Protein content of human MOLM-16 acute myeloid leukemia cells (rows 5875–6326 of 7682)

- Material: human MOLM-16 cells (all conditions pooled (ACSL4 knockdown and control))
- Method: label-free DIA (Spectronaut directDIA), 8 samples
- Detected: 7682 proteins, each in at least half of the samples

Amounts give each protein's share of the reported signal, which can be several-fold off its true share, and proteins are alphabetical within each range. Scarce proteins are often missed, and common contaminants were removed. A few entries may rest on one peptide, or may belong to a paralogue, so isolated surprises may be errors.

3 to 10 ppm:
gene	accession	name
AAGAB	Q6PD74	Alpha- and gamma-adaptin-binding protein p34
ABHD12	Q8N2K0	Lysophosphatidylserine lipase ABHD12
ABHD17A	Q96GS6	Alpha/beta hydrolase domain-containing protein 17A
ABHD4	Q8TB40	(Lyso)-N-acylphosphatidylethanolamine lipase
ABHD6	Q9BV23	Monoacylglycerol lipase ABHD6
ABL1	P00519	Tyrosine-protein kinase ABL1
ACOT4	Q8N9L9	Peroxisomal succinyl-coenzyme A thioesterase
ALG13	Q9NP73	UDP-N-acetylglucosamine transferase subunit ALG13
ALKBH2	Q6NS38	DNA oxidative demethylase ALKBH2
ALKBH8	Q96BT7	tRNA (carboxymethyluridine(34)-5-O)-methyltransferase ALKBH8
AMACR	Q9UHK6	Alpha-methylacyl-CoA racemase
AMT	P48728	Aminomethyltransferase, mitochondrial
AMZ2	Q86W34	Archaemetzincin-2
ANAPC10	Q9UM13	Anaphase-promoting complex subunit 10
ANGEL1	Q9UNK9	Protein angel homolog 1
ANGPTL6	Q8NI99	Angiopoietin-related protein 6
ANKRD40	Q6AI12	Ankyrin repeat domain-containing protein 40
ANKRD52	Q8NB46	Serine/threonine-protein phosphatase 6 regulatory ankyrin repeat subunit C
ANXA4	P09525	Annexin A4
AP3M2	P53677	AP-3 complex subunit mu-2
AP3S2	P59780	AP-3 complex subunit sigma-2
AP4B1	Q9Y6B7	AP-4 complex subunit beta-1
ARAP1	Q96P48	Arf-GAP with Rho-GAP domain, ANK repeat and PH domain-containing protein 1
AREL1	O15033	Apoptosis-resistant E3 ubiquitin protein ligase 1
ARFIP2	P53365	Arfaptin-2
ARHGAP30	Q7Z6I6	Rho GTPase-activating protein 30
ARHGEF11	O15085	Rho guanine nucleotide exchange factor 11
ARHGEF9	O43307	Rho guanine nucleotide exchange factor 9
ARID3A	Q99856	AT-rich interactive domain-containing protein 3A
ARID3B	Q8IVW6	AT-rich interactive domain-containing protein 3B
ARL13B	Q3SXY8	ADP-ribosylation factor-like protein 13B
ARNT	P27540	Aryl hydrocarbon receptor nuclear translocator
ASNSD1	Q9NWL6	Asparagine synthetase domain-containing protein 1
ASPM	Q8IZT6	Abnormal spindle-like microcephaly-associated protein
ATF2	P15336	Cyclic AMP-dependent transcription factor ATF-2
ATP11A	P98196	Phospholipid-transporting ATPase IH
ATP13A3	Q9H7F0	Polyamine-transporting ATPase 13A3
ATP5PF	P18859	ATP synthase peripheral stalk subunit F6, mitochondrial
ATP6V1F	Q16864	V-type proton ATPase subunit F
ATP9B	O43861	Probable phospholipid-transporting ATPase IIB
AVEN	Q9NQS1	Cell death regulator Aven
B3GLCT	Q6Y288	Beta-1,3-glucosyltransferase
B4GALT7	Q9UBV7	Beta-1,4-galactosyltransferase 7
BAG3	O95817	BAG family molecular chaperone regulator 3
BBX	Q8WY36	HMG box transcription factor BBX
BIRC2	Q13490	Baculoviral IAP repeat-containing protein 2
BLOC1S6	Q9UL45	Biogenesis of lysosome-related organelles complex 1 subunit 6
BRCA1	P38398	Breast cancer type 1 susceptibility protein
BRCA2	P51587	Breast cancer type 2 susceptibility protein
BRIP1	Q9BX63	Fanconi anemia group J protein
C15orf39	Q6ZRI6	Uncharacterized protein C15orf39
C1GALT1	Q9NS00	Glycoprotein-N-acetylgalactosamine 3-beta-galactosyltransferase 1
C1QTNF6	Q9BXI9	Complement C1q tumor necrosis factor-related protein 6
C4orf33	Q8N1A6	UPF0462 protein C4orf33
CA13	Q8N1Q1	Carbonic anhydrase 13
CABIN1	Q9Y6J0	Calcineurin-binding protein cabin-1
CAMSAP1	Q5T5Y3	Calmodulin-regulated spectrin-associated protein 1
CANT1	Q8WVQ1	Soluble calcium-activated nucleotidase 1
CARD19	Q96LW7	Caspase recruitment domain-containing protein 19
CARD8	Q9Y2G2	Caspase recruitment domain-containing protein 8
CAST	P20810	Calpastatin
CAVIN2	O95810	Caveolae-associated protein 2
CBL	P22681	E3 ubiquitin-protein ligase CBL
CCDC82	Q8N4S0	Coiled-coil domain-containing protein 82
CCNC	P24863	Cyclin-C
CCNL1	Q9UK58	Cyclin-L1
CCNT2	O60583	Cyclin-T2
CD302	Q8IX05	CD302 antigen
CEBPB	P17676	CCAAT/enhancer-binding protein beta
CENPH	Q9H3R5	Centromere protein H
CENPT	Q96BT3	Centromere protein T
CENPU	Q71F23	Centromere protein U
CEP57	Q86XR8	Centrosomal protein of 57 kDa
CFL2	Q9Y281	Cofilin-2
CHFR	Q96EP1	E3 ubiquitin-protein ligase CHFR
CHP1	Q99653	Calcineurin B homologous protein 1
CLIP2	Q9UDT6	CAP-Gly domain-containing linker protein 2
COMMD5	Q9GZQ3	COMM domain-containing protein 5
COQ3	Q9NZJ6	Ubiquinone biosynthesis O-methyltransferase, mitochondrial
COQ7	Q99807	NADPH-dependent 3-demethoxyubiquinone 3-hydroxylase, mitochondrial
COX11	Q9Y6N1	Cytochrome c oxidase assembly protein COX11, mitochondrial
CPTP	Q5TA50	Ceramide-1-phosphate transfer protein
CRACR2A	Q9BSW2	EF-hand calcium-binding domain-containing protein 4B
CRYL1	Q9Y2S2	Lambda-crystallin homolog
CSNK1G1	Q9HCP0	Casein kinase I isoform gamma-1
CTNNB1	P35222	Catenin beta-1
CUL7	Q14999	Cullin-7
CWF19L2	Q2TBE0	CWF19-like protein 2
DAAM1	Q9Y4D1	Disheveled-associated activator of morphogenesis 1
DDX19B	Q9UMR2	ATP-dependent RNA helicase DDX19B
DDX59	Q5T1V6	Probable ATP-dependent RNA helicase DDX59
DECR2	Q9NUI1	Peroxisomal 2,4-dienoyl-CoA reductase [(3E)-enoyl-CoA-producing]
DENND4A	Q7Z401	C-myc promoter-binding protein
DIAPH3	Q9NSV4	Protein diaphanous homolog 3
DNA2	P51530	DNA replication ATP-dependent helicase/nuclease DNA2
DNAJC1	Q96KC8	DnaJ homolog subfamily C member 1
DNAJC5	Q9H3Z4	DnaJ homolog subfamily C member 5
DOCK9	Q9BZ29	Dedicator of cytokinesis protein 9
DRAM2	Q6UX65	DNA damage-regulated autophagy modulator protein 2
DXO	O77932	Decapping and exoribonuclease protein
DYNC2H1	Q8NCM8	Cytoplasmic dynein 2 heavy chain 1
DYNC2I2	Q96EX3	Cytoplasmic dynein 2 intermediate chain 2
DYSF	O75923	Dysferlin
E2F4	Q16254	Transcription factor E2F4
E2F8	A0AVK6	Transcription factor E2F8
ELF2	Q15723	ETS-related transcription factor Elf-2
ELMO2	Q96JJ3	Engulfment and cell motility protein 2
ELP5	Q8TE02	Elongator complex protein 5
EPC1	Q9H2F5	Enhancer of polycomb homolog 1
ERCC6	Q03468	DNA excision repair protein ERCC-6
ESCO1	Q5FWF5	N-acetyltransferase ESCO1
EXOC3L2	Q2M3D2	Exocyst complex component 3-like protein 2
F8A1	P23610	40-kDa huntingtin-associated protein
FAM114A1	Q8IWE2	Protein NOXP20
FAM210A	Q96ND0	Protein FAM210A
FAM234B	A2RU67	Protein FAM234B
FAM3A	P98173	Protein FAM3A
FAM98C	Q17RN3	Protein FAM98C
FBRSL1	Q9HCM7	Fibrosin-1-like protein
FBXL15	Q9H469	F-box/LRR-repeat protein 15
FBXO30	Q8TB52	F-box only protein 30
FBXO45	P0C2W1	F-box/SPRY domain-containing protein 1
FBXO46	Q6PJ61	F-box only protein 46
FCHO2	Q0JRZ9	F-BAR domain only protein 2
FEM1B	Q9UK73	Protein fem-1 homolog B
FER1L5	A0AVI2	Fer-1-like protein 5
FGD4	Q96M96	FYVE, RhoGEF and PH domain-containing protein 4
FLVCR1	Q9Y5Y0	Choline/ethanolamine transporter FLVCR1
FOCAD	Q5VW36	Focadhesin
FOXJ3	Q9UPW0	Forkhead box protein J3
FPGT	O14772	Fucose-1-phosphate guanylyltransferase
FRMD8	Q9BZ67	FERM domain-containing protein 8
FYB1	O15117	FYN-binding protein 1
GAS2L1	Q99501	GAS2-like protein 1
GEN1	Q17RS7	Flap endonuclease GEN homolog 1
GFI1	Q99684	Zinc finger protein Gfi-1
GGNBP2	Q9H3C7	Gametogenetin-binding protein 2
GID4	Q8IVV7	Glucose-induced degradation protein 4 homolog
GINS2	Q9Y248	DNA replication complex GINS protein PSF2
GOLGA4	Q13439	Golgin subfamily A member 4
GORASP1	Q9BQQ3	Golgi reassembly-stacking protein 1
GRTP1	Q5TC63	Growth hormone-regulated TBC protein 1
GSTM4	Q03013	Glutathione S-transferase Mu 4
GTF2H2C	Q6P1K8	General transcription factor IIH subunit 2-like protein
H2BC18/H2BC9	Q5QNW6	Histone H2B type 2-F
HDAC10	Q969S8	Polyamine deacetylase HDAC10
HDAC4	P56524	Histone deacetylase 4
HEATR6	Q6AI08	HEAT repeat-containing protein 6
HELB	Q8NG08	DNA helicase B
HHEX	Q03014	Hematopoietically-expressed homeobox protein HHEX
HIC1	Q14526	Hypermethylated in cancer 1 protein
HINT3	Q9NQE9	Adenosine 5'-monophosphoramidase HINT3
HLA-E	P13747	HLA class I histocompatibility antigen, alpha chain E
HPDL	Q96IR7	4-hydroxyphenylpyruvate dioxygenase-like protein
HSCB	Q8IWL3	Iron-sulfur cluster co-chaperone protein HscB
HUS1	O60921	Checkpoint protein HUS1
HYCC1	Q9BYI3	Hyccin
IDUA	P35475	Alpha-L-iduronidase
IFT122	Q9HBG6	Intraflagellar transport protein 122 homolog
IGSF8	Q969P0	Immunoglobulin superfamily member 8
IKBKG	Q9Y6K9	NF-kappa-B essential modulator
IL17RA	Q96F46	Interleukin-17 receptor A
IL1B	P01584	Interleukin-1 beta
ILRUN	Q9H6K1	Protein ILRUN
INPP5K	Q9BT40	Inositol polyphosphate 5-phosphatase K
INTS15	Q96N11	Integrator complex subunit 15
IQCB1	Q15051	IQ calmodulin-binding motif-containing protein 1
IRF2	P14316	Interferon regulatory factor 2
ITGAM	P11215	Integrin alpha-M
ITGB1BP1	O14713	Integrin beta-1-binding protein 1
ITGB7	P26010	Integrin beta-7
JUNB	P17275	Transcription factor JunB
KANSL2	Q9H9L4	KAT8 regulatory NSL complex subunit 2
KATNAL1	Q9BW62	Katanin p60 ATPase-containing subunit A-like 1
KCNAB2	Q13303	Voltage-gated potassium channel subunit beta-2
KCTD9	Q7L273	BTB/POZ domain-containing protein KCTD9
KDELR1	P24390	ER lumen protein-retaining receptor 1
KDM5A	P29375	Lysine-specific demethylase 5A
KDM5B	Q9UGL1	Lysine-specific demethylase 5B
KIAA0319L	Q8IZA0	Dyslexia-associated protein KIAA0319-like protein
KLF3	P57682	Krueppel-like factor 3
KLHDC3	Q9BQ90	Kelch domain-containing protein 3
KLHL22	Q53GT1	Kelch-like protein 22
KLHL26	Q53HC5	Kelch-like protein 26
KLHL7	Q8IXQ5	Kelch-like protein 7
KMT2C	Q8NEZ4	Histone-lysine N-methyltransferase 2C
KMT5A	Q9NQR1	N-lysine methyltransferase KMT5A
L1RE1	Q9UN81	LINE-1 retrotransposable element ORF1 protein
L3HYPDH	Q96EM0	Trans-3-hydroxy-L-proline dehydratase
LAMB1	P07942	Laminin subunit beta-1
LCA5	Q86VQ0	Lebercilin
LENG9	Q96B70	Leukocyte receptor cluster member 9
LGALS12	Q96DT0	Galectin-12
LIAS	O43766	Lipoyl synthase, mitochondrial
LIN54	Q6MZP7	Protein lin-54 homolog
LMO7	Q8WWI1	LIM domain only protein 7
LOC402624	B7ZLF3	C2H2-type domain-containing protein
LRRC41	Q15345	Leucine-rich repeat-containing protein 41
LRRC42	Q9Y546	Leucine-rich repeat-containing protein 42
LRRC58	Q96CX6	Leucine-rich repeat-containing protein 58
LRRC8C	Q8TDW0	Volume-regulated anion channel subunit LRRC8C
LYL1	P12980	Protein lyl-1
MAGED1	Q9Y5V3	Melanoma-associated antigen D1
MAGI1	Q96QZ7	Membrane-associated guanylate kinase, WW and PDZ domain-containing protein 1
MALSU1	Q96EH3	Mitochondrial assembly of ribosomal large subunit protein 1
MAP2K5	Q13163	Dual specificity mitogen-activated protein kinase kinase 5
MAP2K6	P52564	Dual specificity mitogen-activated protein kinase kinase 6
MAPK9	P45984	Mitogen-activated protein kinase 9
MAZ	P56270	Myc-associated zinc finger protein
MBD4	O95243	Methyl-CpG-binding domain protein 4
MCC	P23508	Colorectal mutant cancer protein
MCPH1	Q8NEM0	Microcephalin
MCRS1	Q96EZ8	Microspherule protein 1
MDK	P21741	Midkine
MDP1	Q86V88	Magnesium-dependent phosphatase 1
ME3	Q16798	NADP-dependent malic enzyme, mitochondrial
MED13	Q9UHV7	Mediator of RNA polymerase II transcription subunit 13
MED31	Q9Y3C7	Mediator of RNA polymerase II transcription subunit 31
METTL18	O95568	Histidine protein methyltransferase 1 homolog
METTL2A	Q96IZ6	tRNA N(3)-cytidine methyltransferase METTL2A
MFNG	O00587	Beta-1,3-N-acetylglucosaminyltransferase manic fringe
MFSD8	Q8NHS3	Major facilitator superfamily domain-containing protein 8
MGME1	Q9BQP7	Mitochondrial genome maintenance exonuclease 1
MGRN1	O60291	E3 ubiquitin-protein ligase MGRN1
MICAL3	Q7RTP6	[F-actin]-monooxygenase MICAL3
MICU2	Q8IYU8	Calcium uptake protein 2, mitochondrial
MIEF1	Q9NQG6	Mitochondrial dynamics protein MIEF1
MKRN1	Q9UHC7	E3 ubiquitin-protein ligase makorin-1
MMACHC	Q9Y4U1	Cyanocobalamin reductase / alkylcobalamin dealkylase
MMADHC	Q9H3L0	Cobalamin trafficking protein CblD
MOB3A	Q96BX8	MOB kinase activator 3A
MPC1	Q9Y5U8	Mitochondrial pyruvate carrier 1
MPP7	Q5T2T1	MAGUK p55 subfamily member 7
MPRIP	Q6WCQ1	Myosin phosphatase Rho-interacting protein
MRPL12	P52815	Large ribosomal subunit protein bL12m
MRS2	Q9HD23	Magnesium transporter MRS2 homolog, mitochondrial
MTO1	Q9Y2Z2	5-taurinomethyluridine-[tRNA] synthase subunit MTO1, mitochondrial
MTX3	Q5HYI7	Metaxin-3
MUS81	Q96NY9	Structure-specific endonuclease subunit MUS81
MYO19	Q96H55	Unconventional myosin-XIX
MYO5A	Q9Y4I1	Unconventional myosin-Va
NAGLU	P54802	Alpha-N-acetylglucosaminidase
NANP	Q8TBE9	N-acylneuraminate-9-phosphatase
NCKAP5L	Q9HCH0	Nck-associated protein 5-like
NCOA3	Q9Y6Q9	Nuclear receptor coactivator 3
NCOA7	Q8NI08	Nuclear receptor coactivator 7
NDUFV3	P56181	NADH dehydrogenase [ubiquinone] flavoprotein 3, mitochondrial
NEDD1	Q8NHV4	Protein NEDD1
NEMP1	O14524	Nuclear envelope integral membrane protein 1
NF2	P35240	Merlin
NFATC3	Q12968	Nuclear factor of activated T-cells, cytoplasmic 3
NFIC	P08651	Nuclear factor 1 C-type
NHLRC3	Q5JS37	NHL repeat-containing protein 3
NKAPD1	Q6ZUT1	Uncharacterized protein NKAPD1
NLRC3	Q7RTR2	NLR family CARD domain-containing protein 3
NOA1	Q8NC60	Nitric oxide-associated protein 1
NQO1	P15559	NAD(P)H dehydrogenase [quinone] 1
NR1H2	P55055	Oxysterols receptor LXR-beta
NRBF2	Q96F24	Nuclear receptor-binding factor 2
NSMCE2	Q96MF7	E3 SUMO-protein ligase NSE2
NUCB2	P80303	Nucleobindin-2
NUDT12	Q9BQG2	NAD-capped RNA hydrolase NUDT12
NXPE3	Q969Y0	NXPE family member 3
OSBPL1A	Q9BXW6	Oxysterol-binding protein-related protein 1
OSBPL5	Q9H0X9	Oxysterol-binding protein-related protein 5
OTUD7B	Q6GQQ9	OTU domain-containing protein 7B
PACSIN3	Q9UKS6	Protein kinase C and casein kinase substrate in neurons protein 3
PAIP2	Q9BPZ3	Polyadenylate-binding protein-interacting protein 2
PARP2	Q9UGN5	Poly [ADP-ribose] polymerase 2
PDCD7	Q8N8D1	Programmed cell death protein 7
PDE3B	Q13370	cGMP-inhibited 3',5'-cyclic phosphodiesterase 3B
PDE4A	P27815	3',5'-cyclic-AMP phosphodiesterase 4A
PDE7A	Q13946	High affinity 3',5'-cyclic-AMP phosphodiesterase 7A
PDK3	Q15120	[Pyruvate dehydrogenase (acetyl-transferring)] kinase isozyme 3, mitochondrial
PDPK1	O15530	3-phosphoinositide-dependent protein kinase 1
PFDN1	O60925	Prefoldin subunit 1
PFKFB4	Q16877	6-phosphofructo-2-kinase/fructose-2,6-bisphosphatase 4
PGM2L1	Q6PCE3	Glucose 1,6-bisphosphate synthase
PHYH	O14832	Phytanoyl-CoA dioxygenase, peroxisomal
PIK3C2A	O00443	Phosphatidylinositol 4-phosphate 3-kinase C2 domain-containing subunit alpha
PIK3R3	Q92569	Phosphatidylinositol 3-kinase regulatory subunit gamma
PIP4K2B	P78356	Phosphatidylinositol 5-phosphate 4-kinase type-2 beta
PIPSL	A2A3N6	Putative PIP5K1A and PSMD4-like protein
PLCD1	P51178	1-phosphatidylinositol 4,5-bisphosphate phosphodiesterase delta-1
PLD1	Q13393	Phospholipase D1
PLEKHM2	Q8IWE5	Pleckstrin homology domain-containing family M member 2
PLTP	P55058	Phospholipid transfer protein
PLVAP	Q9BX97	Plasmalemma vesicle-associated protein
PMS2	P54278	Mismatch repair endonuclease PMS2
PNPLA2	Q96AD5	Patatin-like phospholipase domain-containing protein 2
POC1A	Q8NBT0	POC1 centriolar protein homolog A
POMK	Q9H5K3	Protein O-mannose kinase
PPP1R2	P41236	Protein phosphatase inhibitor 2
PRDM15	P57071	PR domain zinc finger protein 15
PRDM2	Q13029	PR domain zinc finger protein 2
PRMT9	Q6P2P2	Protein arginine N-methyltransferase 9
PROCR	Q9UNN8	Endothelial protein C receptor
PTEN	P60484	Phosphatidylinositol 3,4,5-trisphosphate 3-phosphatase and dual-specificity protein phosphatase PTEN
PTRH1	Q86Y79	Peptidyl-tRNA hydrolase
PTTG1/PTTG2	O95997	Securin
PWWP2A	Q96N64	PWWP domain-containing protein 2A
PXMP4	Q9Y6I8	Peroxisomal membrane protein 4
R3HCC1L	Q7Z5L2	Coiled-coil domain-containing protein R3HCC1L
RAB23	Q9ULC3	Ras-related protein Rab-23
RAB3IP	Q96QF0	Rab-3A-interacting protein
RAB43	Q86YS6	Ras-related protein Rab-43
RAD17	O75943	Cell cycle checkpoint protein RAD17
RAD51	Q06609	DNA repair protein RAD51 homolog 1
RAD54L2	Q9Y4B4	Helicase ARIP4
RAI1	Q7Z5J4	Retinoic acid-induced protein 1
RASA2	Q15283	Ras GTPase-activating protein 2
RC3H1	Q5TC82	Roquin-1
RCCD1	A6NED2	RCC1 domain-containing protein 1
REEP3	Q6NUK4	Receptor expression-enhancing protein 3
RERE	Q9P2R6	Arginine-glutamic acid dipeptide repeats protein
RGL2	O15211	Ral guanine nucleotide dissociation stimulator-like 2
RGS18	Q9NS28	Regulator of G-protein signaling 18
RLF	Q13129	Zinc finger protein Rlf
RLIM	Q9NVW2	E3 ubiquitin-protein ligase RLIM
RNASEL	Q05823	2-5A-dependent ribonuclease
RNF126	Q9BV68	E3 ubiquitin-protein ligase RNF126
RNF170	Q96K19	E3 ubiquitin-protein ligase RNF170
RNF220	Q5VTB9	E3 ubiquitin-protein ligase RNF220
ROBO2	Q9HCK4	Roundabout homolog 2
RPF1	Q9H9Y2	Ribosome production factor 1
RPL26L1	Q9UNX3	Ribosomal protein uL24-like
RPL37	P61927	Large ribosomal subunit protein eL37
RRAGC	Q9HB90	Ras-related GTP-binding protein C
RTN1	Q16799	Reticulon-1
RTN2	O75298	Reticulon-2
SACS	Q9NZJ4	Sacsin
SERINC1	Q9NRX5	Serine incorporator 1
SFT2D2	O95562	Vesicle transport protein SFT2B
SFXN3	Q9BWM7	Sideroflexin-3
SIPA1L1	O43166	Signal-induced proliferation-associated 1-like protein 1
SKA2	Q8WVK7	Spindle and kinetochore-associated protein 2
SLC12A2	P55011	Solute carrier family 12 member 2
SLC1A4	P43007	Neutral amino acid transporter A
SLC25A17	O43808	Peroxisomal membrane protein PMP34
SLC25A28	Q96A46	Mitoferrin-2
SLC25A35	Q3KQZ1	Solute carrier family 25 member 35
SLC25A42	Q86VD7	Mitochondrial coenzyme A transporter SLC25A42
SLC25A52/SLC25A51	Q3SY17	Mitochondrial nicotinamide adenine dinucleotide transporter SLC25A52
SLC27A2	O14975	Long-chain fatty acid transport protein 2
SLC30A5	Q8TAD4	Proton-coupled zinc antiporter SLC30A5
SLC6A9	P48067	Sodium- and chloride-dependent glycine transporter 1
SLC7A6	Q92536	Y+L amino acid transporter 2
SLC9A1	P19634	Sodium/hydrogen exchanger 1
SMCR8	Q8TEV9	Guanine nucleotide exchange protein SMCR8
SMIM7	Q9BQ49	Small integral membrane protein 7
SMPD1	P17405	Sphingomyelin phosphodiesterase
SNTB1	Q13884	Beta-1-syntrophin
SNX14	Q9Y5W7	Sorting nexin-14
SNX24	Q9Y343	Sorting nexin-24
SNX30	Q5VWJ9	Sorting nexin-30
SNX8	Q9Y5X2	Sorting nexin-8
SOWAHA	Q2M3V2	Ankyrin repeat domain-containing protein SOWAHA
SP2	Q02086	Transcription factor Sp2
SPDL1	Q96EA4	Protein Spindly
SPINT1	O43278	Kunitz-type protease inhibitor 1
SPTB	P11277	Spectrin beta chain, erythrocytic
SRA1	Q9HD15	Steroid receptor RNA activator 1
STARD3	Q14849	StAR-related lipid transfer protein 3
STK17B	O94768	Serine/threonine-protein kinase 17B
STX6	O43752	Syntaxin-6
STX8	Q9UNK0	Syntaxin-8
SYNJ2	O15056	Synaptojanin-2
SZT2	Q5T011	KICSTOR complex protein SZT2
TADA3	O75528	Transcriptional adapter 3
TAF11	Q15544	Transcription initiation factor TFIID subunit 11
TAF1C	Q15572	TATA box-binding protein-associated factor RNA polymerase I subunit C
TAF8	Q7Z7C8	Transcription initiation factor TFIID subunit 8
TAF9B	Q9HBM6	Transcription initiation factor TFIID subunit 9B
TAGLN3	Q9UI15	Transgelin-3
TAPBPL	Q9BX59	Tapasin-related protein
TASOR2	Q5VWN6	Protein TASOR 2
TBC1D1	Q86TI0	TBC1 domain family member 1
TBC1D2	Q9BYX2	TBC1 domain family member 2A
TBC1D2B	Q9UPU7	TBC1 domain family member 2B
TBRG1	Q3YBR2	Transforming growth factor beta regulator 1
TCP11L1	Q9NUJ3	T-complex protein 11-like protein 1
TEFM	Q96QE5	Transcription elongation factor, mitochondrial
TEK	Q02763	Angiopoietin-1 receptor
TENT2	Q6PIY7	Poly(A) RNA polymerase GLD2
TEX30	Q5JUR7	Testis-expressed protein 30
TMC6	Q7Z403	Transmembrane channel-like protein 6
TMED2	Q15363	Transmembrane emp24 domain-containing protein 2
TMEM120A	Q9BXJ8	Transmembrane protein 120A
TMEM120B	A0PK00	Transmembrane protein 120B
TMEM161A	Q9NX61	Transmembrane protein 161A
TMEM259	Q4ZIN3	Membralin
TMEM39B	Q9GZU3	Transmembrane protein 39B
TMEM62	Q0P6H9	Transmembrane protein 62
TMEM63A	O94886	Mechanosensitive cation channel TMEM63A
TMEM68	Q96MH6	DGAT1/2-independent enzyme synthesizing storage lipids
TMEM9B	Q9NQ34	Transmembrane protein 9B
TNIP1	Q15025	TNFAIP3-interacting protein 1
TOMM40L	Q969M1	Mitochondrial import receptor subunit TOM40B
TOMM7	Q9P0U1	Mitochondrial import receptor subunit TOM7 homolog
TOR2A	Q5JU69	Torsin-2A
TPRN	Q4KMQ1	Taperin
TPST2	O60704	Protein-tyrosine sulfotransferase 2
TRAF3IP3	Q9Y228	TRAF3-interacting JNK-activating modulator
TRIM6	Q9C030	Tripartite motif-containing protein 6
TRMT11	Q7Z4G4	tRNA (guanine(10)-N(2))-methyltransferase TRMT11
TRMU	O75648	Mitochondrial tRNA-specific 2-thiouridylase 1
TRPC4AP	Q8TEL6	Short transient receptor potential channel 4-associated protein
TUBE1	Q9UJT0	Tubulin epsilon chain
TWNK	Q96RR1	Twinkle mtDNA helicase
TXNDC15	Q96J42	Thioredoxin domain-containing protein 15
UACA	Q9BZF9	Uveal autoantigen with coiled-coil domains and ankyrin repeats
UBE2J2	Q8N2K1	Ubiquitin-conjugating enzyme E2 J2
UBN1	Q9NPG3	Ubinuclein-1
UBN2	Q6ZU65	Ubinuclein-2
UBQLN2	Q9UHD9	Ubiquilin-2
UBQLN4	Q9NRR5	Ubiquilin-4
UNC119	Q13432	Protein unc-119 homolog A
UNK	Q9C0B0	RING finger protein unkempt homolog
UQCRH	P07919	Cytochrome b-c1 complex subunit 6, mitochondrial
USP1	O94782	Ubiquitin carboxyl-terminal hydrolase 1
UTP23	Q9BRU9	rRNA-processing protein UTP23 homolog
VEZT	Q9HBM0	Vezatin
VPS37B	Q9H9H4	Vacuolar protein sorting-associated protein 37B
WBP4	O75554	WW domain-binding protein 4
WDFY2	Q96P53	WD repeat and FYVE domain-containing protein 2
WDR20	Q8TBZ3	WD repeat-containing protein 20
WDR45B	Q5MNZ6	WD repeat domain phosphoinositide-interacting protein 3
WDTC1	Q8N5D0	WD and tetratricopeptide repeats protein 1
WEE1	P30291	Wee1-like protein kinase
WHR1	P49842	Winged helix repair factor 1
XPA	P23025	DNA repair protein complementing XP-A cells
ZCRB1	Q8TBF4	Zinc finger CCHC-type and RNA-binding motif-containing protein 1
ZHX2	Q9Y6X8	Zinc fingers and homeoboxes protein 2
ZKSCAN1	P17029	Zinc finger protein with KRAB and SCAN domains 1
ZNF184	Q99676	Zinc finger protein 184
ZNF24	P17028	Zinc finger protein 24
ZNF280D	Q6N043	Zinc finger protein 280D
ZNF460	Q14592	Zinc finger protein 460
ZNF516	Q92618	Zinc finger protein 516
ZNF561	Q8N587	Zinc finger protein 561
ZNF562	Q6V9R5	Zinc finger protein 562
ZNF587	Q96SQ5	Zinc finger protein 587
ZNF595	Q8IYB9	Zinc finger protein 595
ZNF667	Q5HYK9	Zinc finger protein 667
ZNF672	Q499Z4	Zinc finger protein 672
ZNF689	Q96CS4	Zinc finger protein 689
ZNF768	Q9H5H4	Zinc finger protein 768
ZNF8	P17098	Zinc finger protein 8
ZNF865	P0CJ78	Zinc finger protein 865
ZRANB3	Q5FWF4	DNA annealing helicase and endonuclease ZRANB3
ZRSR2	Q15696	U2 small nuclear ribonucleoprotein auxiliary factor 35 kDa subunit-related protein 2
ZSCAN18	Q8TBC5	Zinc finger and SCAN domain-containing protein 18